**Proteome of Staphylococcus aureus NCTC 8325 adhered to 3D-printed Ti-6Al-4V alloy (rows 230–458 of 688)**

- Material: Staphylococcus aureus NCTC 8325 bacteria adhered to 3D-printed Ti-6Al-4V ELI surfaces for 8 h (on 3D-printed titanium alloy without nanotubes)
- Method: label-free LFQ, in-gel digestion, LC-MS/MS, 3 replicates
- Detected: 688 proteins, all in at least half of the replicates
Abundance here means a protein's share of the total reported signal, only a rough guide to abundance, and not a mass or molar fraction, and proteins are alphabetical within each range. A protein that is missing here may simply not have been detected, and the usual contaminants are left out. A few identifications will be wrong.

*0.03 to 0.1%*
gene	protein_name
adk	Adenylate kinase
alaS	Alanine--tRNA ligase
aldA	Putative aldehyde dehydrogenase AldA
apt	Adenine phosphoribosyltransferase
arcC2	Carbamate kinase 2
argR	Arginine repressor
argS	Arginine--tRNA ligase
aspS	Aspartate--tRNA ligase
azo1	FMN-dependent NADPH-azoreductase
cdr	Coenzyme A disulfide reductase
clpX	ATP-dependent Clp protease ATP-binding subunit ClpX
cntA	Metal-staphylopine-binding protein CntA
cshA	DEAD-box ATP-dependent RNA helicase CshA
cspA	Cold shock protein CspA
dacA	Diadenylate cyclase
dapH	2,3,4,5-tetrahydropyridine-2,6-dicarboxylate N-acetyltransferase
ddl	D-alanine--D-alanine ligase
def	Peptide deformylase
deoB	Phosphopentomutase
der	GTPase Der
dltA	D-alanine--D-alanyl carrier protein ligase
ebpS	Elastin-binding protein EbpS
efp	Elongation factor P
esxA	Type VII secretion system extracellular protein A
ezrA	Septation ring formation regulator EzrA
fabH	Beta-ketoacyl-[acyl-carrier-protein] synthase III
ffh	Signal recognition particle protein
folE2	GTP cyclohydrolase FolE2
ftsA	Cell division protein FtsA
fumC	Fumarate hydratase class II
gatA	Glutamyl-tRNA(Gln) amidotransferase subunit A
gatB	Aspartyl/glutamyl-tRNA(Asn/Gln) amidotransferase subunit B
gcvPA	Probable glycine dehydrogenase (decarboxylating) subunit 1
gcvPB	Probable glycine dehydrogenase (decarboxylating) subunit 2
gcvT	Aminomethyltransferase
glmS	Glutamine--fructose-6-phosphate aminotransferase [isomerizing]
glpD	Aerobic glycerol-3-phosphate dehydrogenase
glpK	Glycerol kinase
gltX	Glutamate--tRNA ligase
gpmI	2,3-bisphosphoglycerate-independent phosphoglycerate mutase
greA	Transcription elongation factor GreA
guaA	GMP synthase [glutamine-hydrolyzing]
gyrA	DNA gyrase subunit A
gyrB	DNA gyrase subunit B
hemL1	Glutamate-1-semialdehyde 2,1-aminomutase 1
hemL2	Glutamate-1-semialdehyde 2,1-aminomutase 2
hisC	Histidinol-phosphate aminotransferase
hslU	ATP-dependent protease ATPase subunit HslU
hslV	ATP-dependent protease subunit HslV
hutG	Formimidoylglutamase
ilvC	Ketol-acid reductoisomerase (NADP(+))
leuS	Leucine--tRNA ligase
luxS	S-ribosylhomocysteine lyase
map	Methionine aminopeptidase
metE	5-methyltetrahydropteroyltriglutamate--homocysteine methyltransferase
metG	Methionine--tRNA ligase
metK	S-adenosylmethionine synthase
msrA2	Peptide methionine sulfoxide reductase MsrA 2
msrB	Peptide methionine sulfoxide reductase MsrB
murB	UDP-N-acetylenolpyruvoylglucosamine reductase
nadE	NH(3)-dependent NAD(+) synthetase
nagD	Acid sugar phosphatase
nanA	N-acetylneuraminate lyase
nrdR	Transcriptional repressor NrdR
nusG	Transcription termination/antitermination protein NusG
obg	GTPase Obg
odhA	2-oxoglutarate dehydrogenase E1 component
odhB	Dihydrolipoyllysine-residue succinyltransferase component of 2-oxoglutarate dehydrogenase complex
panB	3-methyl-2-oxobutanoate hydroxymethyltransferase
parC	DNA topoisomerase 4 subunit A
pdp	Pyrimidine-nucleoside phosphorylase
pheT	Phenylalanine--tRNA ligase beta subunit
pnp	Polyribonucleotide nucleotidyltransferase
polA	DNA polymerase I
proS	Proline--tRNA ligase
ptsG	PTS system glucose-specific EIICBA component
purA	Adenylosuccinate synthetase
pyrG	CTP synthase
pyrH	Uridylate kinase
qoxB	Probable quinol oxidase subunit 1
rbsK	Ribokinase
rex	Redox-sensing transcriptional repressor Rex
rnj1	Ribonuclease J 1
rnj2	Ribonuclease J 2
rot	HTH-type transcriptional regulator rot
rpmD	Large ribosomal subunit protein uL30
rpmE2	Large ribosomal subunit protein bL31B
rpoE	Probable DNA-directed RNA polymerase subunit delta
rpsF	Small ribosomal subunit protein bS6
rpsN	Small ribosomal subunit protein uS14A
rpsR	Small ribosomal subunit protein bS18
rpsU	Small ribosomal subunit protein bS21
rsbW	Serine-protein kinase RsbW
saeR	Response regulator SaeR
SAOUHSC_00002	Beta sliding clamp
SAOUHSC_00061	Oleate hydratase
SAOUHSC_00158	PTS system MurNAc-GlcNAc-specific EIIBC component
SAOUHSC_00197	Glutaryl-CoA dehydrogenase
SAOUHSC_00204	nitric oxide dioxygenase
SAOUHSC_00228	Glycosyltransferase family 2 protein
SAOUHSC_00336	Probable acetyl-CoA acyltransferase
SAOUHSC_00349	Single-stranded DNA-binding protein
SAOUHSC_00426	Lipoprotein
SAOUHSC_00467	Pur operon repressor
SAOUHSC_00483	S1 RNA binding domain protein
SAOUHSC_00510	Serine acetyltransferase
SAOUHSC_00532	Putative pyridoxal phosphate-dependent acyltransferase
SAOUHSC_00542	Cof-type HAD-IIB family hydrolase
SAOUHSC_00613	Iron compound ABC transporter, substrate-binding protein, putative
SAOUHSC_00617	Uncharacterized protein
SAOUHSC_00638	Manganese transport regulator
SAOUHSC_00647	ABC transporter ATP-binding protein
SAOUHSC_00655	DhaK domain-containing protein
SAOUHSC_00669	DUF47 domain-containing protein
SAOUHSC_00675	Probable transcriptional regulatory protein SAOUHSC_00675
SAOUHSC_00688	Cytokinin riboside 5-monophosphate phosphoribohydrolase
SAOUHSC_00690	Uncharacterized protein
SAOUHSC_00712	NADP-dependent oxidoreductase domain-containing protein
SAOUHSC_00742	Ribonucleoside-diphosphate reductase
SAOUHSC_00743	ribonucleoside-diphosphate reductase
SAOUHSC_00749	Fe/B12 periplasmic-binding domain-containing protein
SAOUHSC_00785	Thioredoxin reductase
SAOUHSC_00787	Nucleotide-binding protein SAOUHSC_00787
SAOUHSC_00792	Epimerase family protein SAOUHSC_00792
SAOUHSC_00844	Lipoprotein
SAOUHSC_00848	Fe-S cluster assembly protein SufD
SAOUHSC_00851	Iron-sulfur cluster assembly SufBD family protein SAOUHSC_00851
SAOUHSC_00878	Type II NADH:quinone oxidoreductase
SAOUHSC_00891	Putative peptidyl-prolyl cis-trans isomerase
SAOUHSC_00895	Glutamate dehydrogenase
SAOUHSC_00909	Cof-type HAD-IIB family hydrolase
SAOUHSC_00921	3-oxoacyl-[acyl-carrier-protein] synthase 2
SAOUHSC_00948	AI-2E family transporter
SAOUHSC_00963	lipoate--protein ligase
SAOUHSC_01027	DUF697 domain-containing protein
SAOUHSC_01028	Phosphocarrier protein HPr
SAOUHSC_01071	Glycerophosphoryl diester phosphodiesterase, putative
SAOUHSC_01104	succinate dehydrogenase
SAOUHSC_01105	succinate dehydrogenase
SAOUHSC_01138	Uncharacterized N-acetyltransferase SAOUHSC_01138
SAOUHSC_01158	DivIVA domain-containing protein
SAOUHSC_01192	Uncharacterized protein
SAOUHSC_01193	Uncharacterized protein SAOUHSC_01193
SAOUHSC_01198	Malonyl CoA-acyl carrier protein transacylase
SAOUHSC_01323	Cof-type HAD-IIB family hydrolase
SAOUHSC_01383	Oligopeptidase F
SAOUHSC_01392	ABC transporter, ATP-binding protein, putative
SAOUHSC_01408	TelA-like protein SAOUHSC_01408
SAOUHSC_01430	PTS system glucose-specific EIIA component
SAOUHSC_01434	Dihydrofolate reductase
SAOUHSC_01436	Bacilliredoxin SAOUHSC_01436
SAOUHSC_01467	Penicillin-binding protein 2
SAOUHSC_01587	Pseudouridine synthase
SAOUHSC_01592	Transcriptional regulator, Fur, putative
SAOUHSC_01612	Pyruvate dehydrogenase E1 component subunit beta
SAOUHSC_01626	Proline dipeptidase, putative
SAOUHSC_01630	Rhodanese domain-containing protein
SAOUHSC_01646	Glucokinase
SAOUHSC_01664	Putative pyruvate, phosphate dikinase regulatory protein
SAOUHSC_01675	Iron transporter
SAOUHSC_01719	UPF0473 protein SAOUHSC_01719
SAOUHSC_01732	Iron-sulfur cluster regulator IscR
SAOUHSC_01802	citrate synthase (unknown stereospecificity)
SAOUHSC_01816	Uncharacterized peptidase SAOUHSC_01816
SAOUHSC_01832	Aminotransferase class V domain-containing protein
SAOUHSC_01833	D-3-phosphoglycerate dehydrogenase
SAOUHSC_01837	1-acyl-sn-glycerol-3-phosphate acyltransferases domain protein
SAOUHSC_01838	Serine protease HtrA-like
SAOUHSC_01858	tRNA-binding domain-containing protein
SAOUHSC_01860	Thioredoxin domain-containing protein
SAOUHSC_01861	Glutamyl aminopeptidase
SAOUHSC_01907	NADP-dependent oxidoreductase domain-containing protein
SAOUHSC_01908	NERD domain-containing protein
SAOUHSC_01974	YhaN AAA domain-containing protein
SAOUHSC_01977	UPF0342 protein SAOUHSC_01977
SAOUHSC_01991	ABC transporter, permease protein, putative
SAOUHSC_01999	thioredoxin-dependent peroxiredoxin
SAOUHSC_02013	Uncharacterized protein SAOUHSC_02013
SAOUHSC_02096	YtxH domain-containing protein
SAOUHSC_02143	Uncharacterized protein SAOUHSC_02143
SAOUHSC_02145	Phage protein
SAOUHSC_02158	Aminotransferase class I/classII large domain-containing protein
SAOUHSC_02244	Probable succinyl-diaminopimelate desuccinylase
SAOUHSC_02246	Fe/B12 periplasmic-binding domain-containing protein
SAOUHSC_02265	Accessory gene regulator protein A
SAOUHSC_02352	UDP-N-acetylglucosamine 2-epimerase (non-hydrolyzing)
SAOUHSC_02387	NAD(P)-binding domain-containing protein
SAOUHSC_02390	Lytic regulatory protein, putative
SAOUHSC_02404	DUF1542 domain-containing protein
SAOUHSC_02417	Iron-sulfur cluster carrier protein
SAOUHSC_02423	Probable uridylyltransferase SAOUHSC_02423
SAOUHSC_02544	Molybdenum cofactor biosynthesis protein B
SAOUHSC_02554	Fe/B12 periplasmic-binding domain-containing protein
SAOUHSC_02574	6-phosphogluconate dehydrogenase, decarboxylating
SAOUHSC_02583	Transcriptional regulator, putative
SAOUHSC_02585	HTH deoR-type domain-containing protein
SAOUHSC_02604	SDR family oxidoreductase
SAOUHSC_02665	Pyridoxamine 5-phosphate oxidase N-terminal domain-containing protein
SAOUHSC_02687	Formate/nitrite transporter, putative
SAOUHSC_02699	Amino acid ABC transporter substrate-binding protein
SAOUHSC_02724	Uncharacterized protein
SAOUHSC_02759	DUF1307 domain-containing protein
SAOUHSC_02774	Carboxymuconolactone decarboxylase-like domain-containing protein
SAOUHSC_02806	Gluconate permease, putative
SAOUHSC_02827	Uncharacterized protein
SAOUHSC_02844	Alpha/beta hydrolase fold-3 domain-containing protein
SAOUHSC_02900	Uncharacterized hydrolase SAOUHSC_02900
SAOUHSC_02978	Phage infection protein, putative
sarA	Transcriptional regulator SarA
sarZ	HTH-type transcriptional regulator SarZ
sbi	Immunoglobulin-binding protein Sbi
scdA	Iron-sulfur cluster repair protein ScdA
sdrD	Serine-aspartate repeat-containing protein D
sigA	RNA polymerase sigma factor SigA
sle1	N-acetylmuramoyl-L-alanine amidase sle1
sucD	Succinate--CoA ligase
tarI'	Ribitol-5-phosphate cytidylyltransferase 2
tarJ	Ribulose-5-phosphate reductase 1
tarK	Teichoic acid ribitol-phosphate polymerase TarK
trpS	Tryptophan--tRNA ligase
tyrS	Tyrosine--tRNA ligase
uvrA	UvrABC system protein A
valS	Valine--tRNA ligase
vraR	Response regulator protein VraR
walR	Transcriptional regulatory protein WalR
ychF	Ribosome-binding ATPase YchF
yidC	Membrane protein insertase YidC
zwf	Glucose-6-phosphate 1-dehydrogenase

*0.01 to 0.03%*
gene	protein_name
murA	UDP-N-acetylglucosamine 1-carboxyvinyltransferase